## Drosophila melanogaster Ten-m, Teneurin-m

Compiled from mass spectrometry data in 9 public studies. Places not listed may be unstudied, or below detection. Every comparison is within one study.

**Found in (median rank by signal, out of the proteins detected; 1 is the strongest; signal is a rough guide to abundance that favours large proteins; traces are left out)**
- S2R+ cells	rank 1200 of 4200 (1 study)
- head	rank 2500 of 5300 (3 studies, 1500 to 3600)
- prepupa	rank 3700 of 6900 (1 study)
- testis	rank 3900 of 5700 (1 study)

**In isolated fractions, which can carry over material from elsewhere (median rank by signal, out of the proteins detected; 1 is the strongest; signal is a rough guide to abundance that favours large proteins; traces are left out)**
- S2 cells, lipid droplets	rank 1100 of 4100 (1 study)

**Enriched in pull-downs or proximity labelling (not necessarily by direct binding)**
- anti-BRP immunoprecipitation vs IgG control, in immunoprecipitates from synaptosome preparations of adult Drosophila melanogaster heads: 26× (n=4)
- formaldehyde crosslinked vs non-crosslinked, in oligo-dT polyA+ RNA pull-downs from Drosophila S2 cells: quantified only in FA (n=3)